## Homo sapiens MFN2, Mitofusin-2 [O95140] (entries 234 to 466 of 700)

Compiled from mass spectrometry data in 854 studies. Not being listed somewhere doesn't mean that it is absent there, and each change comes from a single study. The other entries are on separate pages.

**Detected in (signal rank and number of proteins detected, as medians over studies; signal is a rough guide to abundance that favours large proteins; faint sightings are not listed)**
* HFF-1 cells (Homo sapiens with Human betaherpesvirus 5)  rank 2200 of 5100 (1 study)
* OCI-AML3 cells  rank 2300 of 5200 (2 studies, 1900 to 2600)
* CD34+ hematopoietic stem/progenitor cells  rank 2600 of 7000 (1 study)
* glioblastoma primary cells  rank 1800 of 3200 (1 study)
* ARPE-19 cells  rank 2900 of 8300 (1 study)
* acute myeloid leukemia cells  rank 2100 of 4300 (1 study)
* aortic endothelial cells  rank 2500 of 6100 (2 studies, 2100 to 2900)
* occipital cortex  rank 2000 of 3800 (1 study)
* MD55A3 cells  rank 2800 of 7700 (1 study)
* HaCaT cells (Homo sapiens with Human alphaherpesvirus 1)  rank 2400 of 5800 (1 study)
* OCI-Ly1 cells  rank 2800 of 7900 (1 study)
* organotypic epidermis  rank 2600 of 6700 (1 study)
* HCT116 cells  rank 2600 of 6500 (20 studies, middle half 2300 to 2800)
* H1299 cells  rank 2800 of 7500 (2 studies, 1800 to 3700)
* T-ALL cells  rank 2800 of 7500 (1 study)
* meibomian gland carcinoma cells  rank 2000 of 3800 (1 study)
* subcutaneous adipose tissue  rank 2000 of 3900 (2 studies, 990 to 3000)
* MDA-MB-231 cells  rank 2500 of 6300 (16 studies, middle half 2100 to 3400)
* peripheral blood mononuclear cells  rank 2500 of 6100 (4 studies, 2000 to 3000)
* cultured adipocytes  rank 2500 of 6000 (1 study)
* SGBS preadipocytes  rank 1600 of 2600 (1 study)
* cancer cell lines  rank 2700 of 6900 (2 studies, 2100 to 3200)
* HepG2 cells  rank 2700 of 7000 (16 studies, middle half 1900 to 3300)
* pancreas  rank 2500 of 6200 (3 studies, 2400 to 4200)
* ME-1 cells  rank 2400 of 5800 (1 study)
* glioblastoma cells  rank 2700 of 7200 (3 studies, 2700 to 3700)
* urothelial tumoroids  rank 2000 of 3800 (1 study)
* VL-17A cells  rank 2500 of 6100 (1 study)
* liver  rank 2300 of 4800 (16 studies, middle half 1800 to 2900)
* BxPC-3 cells  rank 1900 of 3400 (2 studies)
* transplanted colon organoids  rank 2200 of 4700 (1 study)
* cardiac endothelial cells  rank 3000 of 8400 (1 study)
* neurons  rank 2500 of 5800 (1 study)
* thoracic aorta  rank 2700 of 6800 (1 study)
* lung endothelial cells  rank 3000 of 8500 (1 study)
* HFFF-TERT fibroblasts  rank 2700 of 6900 (2 studies, 1900 to 3600)
* epidermis  rank 1700 of 2600 (1 study)
* LS1034 cells  rank 2900 of 7900 (1 study)
* A549 cells (Homo sapiens with Simian adenovirus Y25 with Severe acute respiratory syndrome coronavirus 2)  rank 2600 of 6400 (1 study)
* MAST109 cells  rank 3100 of 8700 (1 study)
* podocytes  rank 1800 of 2900 (1 study)
* RC-K8 cells  rank 2900 of 7800 (1 study)
* brain endothelial cells  rank 3000 of 8500 (1 study)
* BLM cells  rank 2900 of 7700 (1 study)
* BE(2)-C cells  rank 2400 of 5400 (2 studies, 1800 to 3100)
* T-REx-293 cells  rank 2800 of 7100 (2 studies, 2600 to 2900)
* renal proximal tubular epithelial cells (Homo sapiens with BK polyomavirus)  rank 2900 of 7500 (1 study)
* lung  rank 3100 of 8800 (3 studies, 2800 to 3700)
* glioblastoma stem cells  rank 1800 of 2900 (2 studies, 1200 to 2400)
* renal proximal tubular epithelial cells  rank 2900 of 7500 (1 study)
* N/TERT keratinocytes  rank 2300 of 4700 (1 study)
* peripheral blood leukocytes  rank 2100 of 4100 (1 study)
* Caco-2 cells (Homo sapiens with Severe acute respiratory syndrome coronavirus 2)  rank 2600 of 6300 (2 studies, 2300 to 3000)
* skin tumor  rank 2700 of 6500 (1 study)
* peripheral blood leukemia cells  rank 2500 of 5600 (3 studies, 1900 to 3000)
* cancer-associated fibroblasts  rank 2700 of 6700 (2 studies, 2700 to 2800)
* cultured cancer cells  rank 3000 of 8300 (1 study)
* UM-UC-3 cells  rank 2400 of 5200 (1 study)
* NUGC-4 cells  rank 1600 of 2300 (1 study)
* kidney  rank 2100 of 3800 (4 studies, 1400 to 2700)
* cervical squamous cell carcinoma cells  rank 2700 of 6300 (1 study)
* PeTa cells  rank 2000 of 3700 (1 study)
* neural stem cells  rank 3100 of 8400 (2 studies, 2400 to 3800)
* jejunal mucosa  rank 2700 of 6400 (1 study)
* AML cells  rank 2600 of 5800 (4 studies, 2000 to 3600)
* HPAF-II cells  rank 2400 of 4900 (1 study)
* pancreatic duct-like organoids  rank 2400 of 5000 (2 studies, 1900 to 2900)
* K562 cells  rank 2700 of 6500 (18 studies, middle half 2300 to 3300)
* hepatocytes  rank 2000 of 3500 (7 studies, 1400 to 2500)
* Calu-3 cells  rank 2900 of 7400 (2 studies, 2100 to 3800)
* LS174T cells  rank 2600 of 6000 (1 study)
* skull  rank 2200 of 4200 (2 studies, 2000 to 2400)
* Capan-2 cells  rank 2400 of 4900 (1 study)
* A431 cells  rank 3000 of 7900 (3 studies, 2200 to 3400)
* PLB-985 cells  rank 2600 of 5900 (1 study)
* kidney endothelial cells  rank 3100 of 8500 (1 study)
* RS4;11 cells  rank 2600 of 5800 (1 study)
* THP-1 cells  rank 2700 of 5900 (12 studies, middle half 2400 to 3400)
* HFFF-TERT fibroblasts (Homo sapiens with Vaccinia virus)  rank 2900 of 6900 (2 studies, 1900 to 3800)
* liver endothelial cells  rank 3200 of 8400 (1 study)
* HSC-6 cells  rank 2000 of 3200 (1 study)
* fibroblasts (Homo sapiens with Murine respirovirus)  rank 3000 of 7300 (1 study)
* keratinocytes  rank 2200 of 4200 (5 studies, 1300 to 2700)
* KCNR cells  rank 3300 of 8700 (1 study)
* blood  rank 2000 of 3400 (1 study)
* head and neck squamous cell carcinoma tumor  rank 3300 of 9200 (1 study)
* colon mucosa  rank 2400 of 4600 (2 studies, 2200 to 2600)
* SNU-387 cells  rank 2800 of 6300 (2 studies, 2200 to 3400)
* intestinal organoid monolayers (Homo sapiens with microbial community)  rank 2800 of 6300 (1 study)
* iPSC-derived myoblasts  rank 2600 of 5700 (1 study)
* bile duct  rank 2400 of 4600 (1 study)
* NCI-H1975 cells  rank 3100 of 7900 (1 study)
* HBEC3-KT cells  rank 2400 of 4600 (1 study)
* prostate cancer cells  rank 3200 of 8400 (2 studies, 3100 to 3300)
* dermal fibroblasts  rank 2700 of 5800 (7 studies, 1800 to 3500)
* RMG-1 cells  rank 1800 of 2500 (1 study)
* ileum  rank 2100 of 3500 (1 study)
* HUVEC  rank 2800 of 6300 (6 studies, 870 to 3300)
* blood outgrowth endothelial cells  rank 3200 of 8300 (1 study)
* A549-hACE2 cells  rank 2900 of 6700 (1 study)
* HUVEC-CS cells  rank 2700 of 5900 (1 study)
* DAOY cells  rank 3000 of 7000 (1 study)
* glioblastoma tumor  rank 2000 of 3100 (1 study)
* Calu-3 cells (Homo sapiens with Severe acute respiratory syndrome coronavirus 2)  rank 3100 of 7400 (3 studies, 2400 to 3700)
* T47D cells  rank 2800 of 6400 (2 studies, 2000 to 3700)
* A549-hACE2 cells (Homo sapiens with Severe acute respiratory syndrome coronavirus 2)  rank 2900 of 6700 (1 study)
* 22Rv1 cells  rank 2600 of 5200 (7 studies, 2000 to 3200)
* pelvis  rank 2600 of 5400 (1 study)
* MM6 cells  rank 2800 of 5900 (1 study)
* EA.hy926 cells  rank 3200 of 7900 (2 studies, 2500 to 3900)
* colorectal cancer organoids  rank 2800 of 6200 (1 study)
* skin  rank 2500 of 5000 (4 studies, 1000 to 2800)
* SW480 cells  rank 3000 of 6900 (7 studies, 1500 to 4500)
* A375 cells  rank 2800 of 6200 (7 studies, 2400 to 3700)
* germinal vesicle oocytes  rank 2800 of 6000 (1 study)
* HepAD38 cells  rank 2400 of 4400 (1 study)
* adrenal gland  rank 3000 of 6900 (2 studies, 2100 to 3900)
* vertebra  rank 2700 of 5700 (1 study)
* double-positive cells  rank 2800 of 5800 (1 study)
* A549-ACE2 cells  rank 2900 of 6300 (1 study)
* high-grade glioma  rank 2500 of 4600 (1 study)
* dermal lymphatic endothelial cells  rank 2500 of 4600 (1 study)
* colorectal tumor  rank 3300 of 8000 (2 studies, 3100 to 3400)
* giant cell tumor of bone cells  rank 3100 of 7000 (1 study)
* skeletal muscle myotubes  rank 2100 of 3400 (2 studies, 2000 to 2300)
* RPMI-8226 cells  rank 2900 of 6200 (2 studies, 2800 to 2900)
* SH-SY5Y cells  rank 3200 of 7500 (11 studies, middle half 2400 to 3800)
* C3A cells  rank 2200 of 3400 (1 study)
* circulating osteoprogenitor cells  rank 2000 of 2900 (1 study)
* iPSC-derived midbrain dopaminergic neurons  rank 3000 of 6800 (2 studies, 2500 to 3500)
* CD4+CCR6+ T cells  rank 2600 of 5000 (1 study)
* iPSC-derived podocytes  rank 2100 of 3400 (1 study)
* HEK293T cells  rank 3000 of 6700 (24 studies, middle half 2200 to 3800)
* H9 embryonic stem cells  rank 2500 of 4600 (1 study)
* Mast97 cells  rank 3500 of 8700 (1 study)
* metastatic pancreatic ductal adenocarcinoma tumor  rank 3100 of 7000 (1 study)
* AC16 cells  rank 3000 of 6500 (2 studies, 2500 to 3400)
* colorectal adenoma  rank 2900 of 6300 (2 studies, 2700 to 3100)
* ERα-CALUX cells  rank 2600 of 4700 (1 study)
* mesenchymal stem cells  rank 3100 of 6900 (2 studies)
* Flp-In 293 cells  rank 3300 of 7700 (1 study)
* trophectoderm stem cells  rank 2000 of 3000 (1 study)
* NCI-H838 cells  rank 2100 of 3100 (1 study)
* HEK293 cells  rank 3200 of 7100 (31 studies, middle half 2400 to 3700)
* memory T cells  rank 2800 of 5500 (1 study)
* low-density neutrophils  rank 2100 of 3200 (1 study)
* pancreatic cancer cells  rank 2900 of 5900 (2 studies, 2200 to 3600)
* MDA-MB-468 cells  rank 3500 of 8800 (2 studies, 3100 to 3900)
* pluripotent stem cell-derived neurons  rank 2400 of 4100 (1 study)
* low-grade serous ovarian cancer cells  rank 2200 of 3400 (1 study)
* MNT-1 cells  rank 2900 of 5800 (2 studies, 2300 to 3400)
* bone marrow mesenchymal stem cells  rank 2800 of 5500 (2 studies, 2700 to 3000)
* MFM223 and MDA-MB-231 cells  rank 3200 of 6900 (1 study)
* THP-1 macrophages (Homo sapiens with Vaccinia virus)  rank 3200 of 7200 (1 study)
* THP-1 cells (Homo sapiens with Semliki Forest virus)  rank 2700 of 4900 (1 study)
* HPNE cells  rank 2700 of 4900 (1 study)
* 1BR3-hTERT cells  rank 3300 of 7400 (1 study)
* OMM2.3 cells  rank 2200 of 3300 (1 study)
* adipose-derived stem cells  rank 2100 of 3100 (1 study)
* tonsil  rank 2700 of 5000 (1 study)
* DKFZ-BT66 cells  rank 2900 of 5700 (1 study)
* telencephalic organoids  rank 2900 of 5900 (1 study)
* Hep3B2.1-7 cells  rank 3100 of 6600 (1 study)
* lung tumor  rank 3100 of 6600 (3 studies, 880 to 4100)
* BJ-5ta cells  rank 3100 of 6400 (1 study)
* trophectoderm-like cells  rank 3600 of 8600 (1 study)
* CuFi-5 cells  rank 2300 of 3700 (1 study)
* pancreatic stellate cells  rank 2500 of 4200 (1 study)
* iPSC-derived astrocytes (Homo sapiens with JC polyomavirus)  rank 3300 of 7600 (1 study)
* bone marrow stromal stem cells  rank 2300 of 3700 (1 study)
* HEL92.1.7 cells  rank 2900 of 5800 (1 study)
* umbilical vein endothelial cells  rank 3000 of 5900 (3 studies, 2800 to 3700)
* EOL-1 cells  rank 2900 of 5900 (1 study)
* hepatocyte spheroids  rank 2200 of 3200 (3 studies, 1800 to 2200)
* LX-2 cells  rank 3300 of 7300 (2 studies, 3100 to 3500)
* PL-21 cells  rank 2900 of 5700 (1 study)
* lung adenocarcinoma cells  rank 3300 of 7100 (2 studies, 3000 to 3500)
* trophoblast stem cells  rank 2800 of 5200 (2 studies, 2200 to 3400)
* KG-1 cells  rank 3000 of 6000 (1 study)
* neural progenitor cells  rank 3100 of 6500 (4 studies, 1500 to 3900)
* mature monocyte-derived dendritic cells  rank 2400 of 3800 (1 study)
* endothelial cells  rank 2600 of 4300 (1 study)
* THP-1 macrophages  rank 2900 of 5600 (4 studies, 2400 to 3300)
* HD-MB03 cells  rank 2600 of 4300 (2 studies, 1900 to 3300)
* myoblasts  rank 2300 of 3400 (1 study)
* pancreatic tumor  rank 3600 of 8200 (2 studies, 3000 to 4100)
* PC-3 cells  rank 3300 of 6900 (7 studies, 2300 to 3900)
* bronchial epithelial cells  rank 2900 of 5500 (1 study)
* leukemic stem/progenitor cells  rank 3500 of 7800 (1 study)
* Kasumi-1 cells  rank 3000 of 5900 (1 study)
* DU145 cells  rank 3100 of 6000 (1 study)
* H441 cells  rank 3500 of 7600 (3 studies, 1700 to 5000)
* mobilized peripheral blood CD34+ cells  rank 3600 of 8300 (1 study)
* TIG-3 cells  rank 3200 of 6700 (1 study)
* coronary artery smooth muscle cells  rank 2500 of 4000 (1 study)
* cholangiocytes  rank 3400 of 7500 (1 study)
* SK-N-BE(2) cells  rank 3200 of 6600 (2 studies, 1900 to 4600)
* skin fibroblasts  rank 3000 of 5700 (3 studies, 3000 to 4700)
* liver metastasis  rank 3300 of 7000 (1 study)
* neuroblastoma cells  rank 2500 of 3800 (1 study)
* NCI-H2030 cells  rank 3000 of 5600 (2 studies, 2900 to 3100)
* U937 cells  rank 3100 of 6100 (4 studies, 2900 to 3300)
* OCI-AML5 cells  rank 3100 of 5900 (1 study)
* SUM159PT cells  rank 3100 of 6000 (4 studies, 2800 to 3600)
* WM239A cells  rank 3400 of 7200 (1 study)
* midbrain organoids  rank 3200 of 6300 (1 study)
* A549 cells (Homo sapiens with Influenza A virus)  rank 3700 of 8600 (3 studies, 2200 to 3800)
* ES-2 cells  rank 2800 of 4800 (1 study)
* A549 cells  rank 3400 of 7100 (20 studies, middle half 2800 to 3800)
* KG-1a cells  rank 3100 of 6000 (1 study)
* Merkel cell carcinoma xenograft tumor (Homo sapiens with Mus musculus)  rank 4200 of 11000 (1 study)
* MM.1S cells  rank 3200 of 6400 (6 studies, 2800 to 4000)
* Mono-Mac-6 cells  rank 3100 of 6000 (1 study)
* HT-29 cells  rank 3700 of 8300 (4 studies, 2700 to 4700)
* ML-2 cells  rank 3100 of 5800 (1 study)
* MOLM-13 cells  rank 3500 of 7600 (2 studies, 3400 to 3600)
* exocrine pancreas  rank 3300 of 6700 (1 study)
* breast  rank 3500 of 7300 (1 study)
* MCF7 cells  rank 3500 of 7300 (10 studies, middle half 2300 to 4300)
* HEL cells  rank 3000 of 5500 (1 study)
* KM12 cells  rank 2700 of 4300 (1 study)
* LP-1 cells  rank 3700 of 8100 (1 study)
* honeycomb cyst airway  rank 2400 of 3500 (1 study)
* paraganglioma  rank 2400 of 3500 (1 study)
* A549-ACE2 cells (Homo sapiens with Severe acute respiratory syndrome coronavirus 2)  rank 3300 of 6300 (1 study)
* T cells  rank 2800 of 4600 (2 studies, 2300 to 3200)
* SNU-423 cells  rank 3300 of 6600 (1 study)
* HFFF-TERT fibroblasts (Homo sapiens with Human betaherpesvirus 5)  rank 3500 of 7000 (2 studies, 2400 to 4500)
* SET-2 cells  rank 3200 of 5900 (1 study)
* gastric cancer cell lines  rank 3600 of 7500 (1 study)
* GAMG cells  rank 3500 of 7000 (2 studies, 2800 to 4100)
* skin-derived mast cells  rank 2600 of 4100 (1 study)
* LM2 cells  rank 3600 of 7400 (1 study)